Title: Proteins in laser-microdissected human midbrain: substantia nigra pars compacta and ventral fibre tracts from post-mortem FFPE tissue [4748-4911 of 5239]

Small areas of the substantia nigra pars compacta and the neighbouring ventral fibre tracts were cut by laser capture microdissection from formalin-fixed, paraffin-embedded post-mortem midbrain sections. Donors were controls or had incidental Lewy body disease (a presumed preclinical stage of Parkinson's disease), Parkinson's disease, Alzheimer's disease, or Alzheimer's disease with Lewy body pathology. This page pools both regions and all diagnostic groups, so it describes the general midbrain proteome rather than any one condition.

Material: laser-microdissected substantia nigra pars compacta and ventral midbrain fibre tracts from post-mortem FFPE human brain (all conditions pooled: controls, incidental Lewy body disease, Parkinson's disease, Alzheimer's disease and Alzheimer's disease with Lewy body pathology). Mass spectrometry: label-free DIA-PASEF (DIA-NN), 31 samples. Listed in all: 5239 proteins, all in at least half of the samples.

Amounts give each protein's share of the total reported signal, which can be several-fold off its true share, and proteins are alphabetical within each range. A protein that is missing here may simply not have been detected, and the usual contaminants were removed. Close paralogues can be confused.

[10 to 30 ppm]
ABCA1 (Phospholipid-transporting ATPase ABCA1)
ABCA3 (Phospholipid-transporting ATPase ABCA3)
ABHD17B (Alpha/beta hydrolase domain-containing protein 17B)
ACOX2 (Peroxisomal acyl-coenzyme A oxidase 2)
AJM1 (Apical junction component 1 homolog)
AK6 (Adenylate kinase isoenzyme 6)
AKAP1 (A-kinase anchor protein 1, mitochondrial)
ALOX5 (Polyunsaturated fatty acid 5-lipoxygenase)
APC (Adenomatous polyposis coli protein)
ARHGEF10L (Rho guanine nucleotide exchange factor 10-like protein)
ARHGEF4 (Rho guanine nucleotide exchange factor 4)
ARIH2 (E3 ubiquitin-protein ligase ARIH2)
ASAP2 (Arf-GAP with SH3 domain, ANK repeat and PH domain-containing protein 2)
ASB3 (Ankyrin repeat and SOCS box protein 3)
ATP11A (Phospholipid-transporting ATPase IH)
B4GALNT1 (Beta-1,4 N-acetylgalactosaminyltransferase 1)
BBS1 (BBSome complex member BBS1)
BICD1 (Protein bicaudal D homolog 1)
BIRC6 (Dual E2 ubiquitin-conjugating enzyme/E3 ubiquitin-protein ligase BIRC6)
C1orf43 (Protein C1orf43)
C1S (Complement C1s subcomponent)
C2CD4C (C2 calcium-dependent domain-containing protein 4C)
C4B (Complement C4-B)
C9orf72 (Guanine nucleotide exchange factor C9orf72)
CAMK1G (Calcium/calmodulin-dependent protein kinase type 1G)
CAPRIN2 (Caprin-2)
CASKIN2 (Caskin-2)
CCDC91 (Coiled-coil domain-containing protein 91)
CELF4 (CUGBP Elav-like family member 4)
CHKB (Choline/ethanolamine kinase)
CHML (Rab proteins geranylgeranyltransferase component A 2)
CHN2 (Beta-chimaerin)
CHUK (Inhibitor of nuclear factor kappa-B kinase subunit alpha)
CIAO1 (Probable cytosolic iron-sulfur protein assembly protein CIAO1)
CNNM3 (Metal transporter CNNM3)
CNNM4 (Metal transporter CNNM4)
CNOT9 (CCR4-NOT transcription complex subunit 9)
COL5A3 (Collagen alpha-3(V) chain)
CRB2 (Protein crumbs homolog 2)
CST4 (Cystatin-S)
CUL9 (Cullin-9)
CYP4X1 (Cytochrome P450 4X1)
CYP7B1 (Cytochrome P450 7B1)
DCPS (m7GpppX diphosphatase)
DDX47 (Probable ATP-dependent RNA helicase DDX47)
DHX29 (ATP-dependent RNA helicase DHX29)
DOP1B (Protein DOP1B)
EXD2 (Exonuclease 3'-5' domain-containing protein 2)
EXOSC6 (Exosome complex component MTR3)
FAM114A2 (Protein FAM114A2)
FBXO21 (F-box only protein 21)
FBXO7 (F-box only protein 7)
FEN1 (Flap endonuclease 1)
FIP1L1 (Pre-mRNA 3'-end-processing factor FIP1)
FMN2 (Formin-2)
FUT8 (Alpha-(1,6)-fucosyltransferase)
GCC2 (GRIP and coiled-coil domain-containing protein 2)
GCHFR (GTP cyclohydrolase 1 feedback regulatory protein)
GDE1 (Glycerophosphodiester phosphodiesterase 1)
GFER (FAD-linked sulfhydryl oxidase ALR)
GLA (Alpha-galactosidase A)
GNPAT (Dihydroxyacetone phosphate acyltransferase)
GRID1 (Glutamate receptor ionotropic, delta-1)
GRK5 (G protein-coupled receptor kinase 5)
GSPT2 (Eukaryotic peptide chain release factor GTP-binding subunit ERF3B)
GTPBP10 (GTP-binding protein 10)
HCN4 (Potassium/sodium hyperpolarization-activated cyclic nucleotide-gated channel 4)
HEATR5A (HEAT repeat-containing protein 5A)
HTR1B (5-hydroxytryptamine receptor 1B)
ICMT (Protein-S-isoprenylcysteine O-methyltransferase)
IGF2R (Cation-independent mannose-6-phosphate receptor)
IGLL5 (Immunoglobulin lambda-like polypeptide 5)
INPP4B (Inositol polyphosphate 4-phosphatase type II)
INPP5K (Inositol polyphosphate 5-phosphatase K)
IPO13 (Importin-13)
IPO4 (Importin-4)
KBTBD3 (Kelch repeat and BTB domain-containing protein 3)
KCTD4 (BTB/POZ domain-containing protein KCTD4)
KIDINS220 (Kinase D-interacting substrate of 220 kDa)
KIF1B (Kinesin-like protein KIF1B)
KPTN (KICSTOR complex protein kaptin)
LGI2 (Leucine-rich repeat LGI family member 2)
MAN2B2 (Epididymis-specific alpha-mannosidase)
MANBA (Beta-mannosidase)
MARCHF5 (E3 ubiquitin-protein ligase MARCHF5)
MCF2L (Guanine nucleotide exchange factor DBS)
MCMBP (Mini-chromosome maintenance complex-binding protein)
MIEN1 (Migration and invasion enhancer 1)
MPG (DNA-3-methyladenine glycosylase)
MRPS14 (Small ribosomal subunit protein uS14m)
MT-CO3 (Cytochrome c oxidase subunit 3)
MTREX (Exosome RNA helicase MTR4)
MTRR (Methionine synthase reductase)
NASP (Nuclear autoantigenic sperm protein)
NAV1 (Neuron navigator 1)
NMD3 (60S ribosomal export protein NMD3)
NOC2L (Nucleolar complex protein 2 homolog)
NT5C3A (Cytosolic 5'-nucleotidase 3A)
NUDCD1 (NudC domain-containing protein 1)
OCIAD2 (OCIA domain-containing protein 2)
PCDH17 (Protocadherin-17)
PDSS2 (All trans-polyprenyl-diphosphate synthase PDSS2)
PEX14 (Peroxisomal membrane protein PEX14)
PIGR (Polymeric immunoglobulin receptor)
PIK3R2 (Phosphatidylinositol 3-kinase regulatory subunit beta)
PLBD1 (Phospholipase B-like 1)
PLEKHG3 (Pleckstrin homology domain-containing family G member 3)
PLEKHM2 (Pleckstrin homology domain-containing family M member 2)
PNMA6F (Paraneoplastic antigen Ma6F)
POGLUT3 (Protein O-glucosyltransferase 3)
POLR2H (DNA-directed RNA polymerases I, II, and III subunit RPABC3)
PPP2R2C (Serine/threonine-protein phosphatase 2A 55 kDa regulatory subunit B gamma isoform)
PRKAB1 (5'-AMP-activated protein kinase subunit beta-1)
PRRC1 (Protein PRRC1)
PRRC2C (Protein PRRC2C)
PSME4 (Proteasome activator complex subunit 4)
RAB11FIP2 (Rab11 family-interacting protein 2)
RAD21 (Double-strand-break repair protein rad21 homolog)
RANBP3 (Ran-binding protein 3)
RARS2 (Probable arginine--tRNA ligase, mitochondrial)
RBFOX3 (RNA binding protein fox-1 homolog 3)
RBM15 (RNA-binding protein 15)
RBM42 (RNA-binding protein 42)
REEP6 (Receptor expression-enhancing protein 6)
RINT1 (RAD50-interacting protein 1)
RPF2 (Ribosome production factor 2 homolog)
RSL1D1 (Ribosomal L1 domain-containing protein 1)
SEC16A (Protein transport protein Sec16A)
SERPINB2 (Plasminogen activator inhibitor 2)
SF3B4 (Splicing factor 3B subunit 4)
SGPP1 (Sphingosine-1-phosphate phosphatase 1)
SH2B1 (SH2B adapter protein 1)
SH3BP4 (SH3 domain-binding protein 4)
SH3PXD2B (SH3 and PX domain-containing protein 2B)
SHANK2 (SH3 and multiple ankyrin repeat domains protein 2)
SLC25A19 (Mitochondrial thiamine pyrophosphate carrier)
SLC2A5 (Solute carrier family 2, facilitated glucose transporter member 5)
SMAD1 (Mothers against decapentaplegic homolog 1)
SMARCA4 (SWI/SNF-related matrix-associated actin-dependent regulator of chromatin subfamily A member 4)
SMOC1 (SPARC-related modular calcium-binding protein 1)
SNAP47 (Synaptosomal-associated protein 47)
SNX29 (Sorting nexin-29)
SRP72 (Signal recognition particle subunit SRP72)
SST (Somatostatin)
TAOK2 (Serine/threonine-protein kinase TAO2)
TAP1 (Antigen peptide transporter 1)
TATDN3 (Deoxyribonuclease TATDN3)
THUMPD1 (THUMP domain-containing protein 1)
TIMP3 (Metalloproteinase inhibitor 3)
TMCO1 (Calcium load-activated calcium channel)
TMEM120A (Transmembrane protein 120A)
TMEM165 (Putative divalent cation/proton antiporter TMEM165)
TMEM275 (Transmembrane protein 275)
TMEM63B (Mechanosensitive cation channel TMEM63B)
TNKS1BP1 (182 kDa tankyrase-1-binding protein)
TOP1 (DNA topoisomerase 1)
TRIM9 (E3 ubiquitin-protein ligase TRIM9)
TRPV2 (Transient receptor potential cation channel subfamily V member 2)
U2SURP (U2 snRNP-associated SURP motif-containing protein)
ULK1 (Serine/threonine-protein kinase ULK1)
UPF3B (Regulator of nonsense transcripts 3B)
URM1 (Ubiquitin-related modifier 1)
YTHDF3 (YTH domain-containing family protein 3)
ZFYVE21 (Zinc finger FYVE domain-containing protein 21)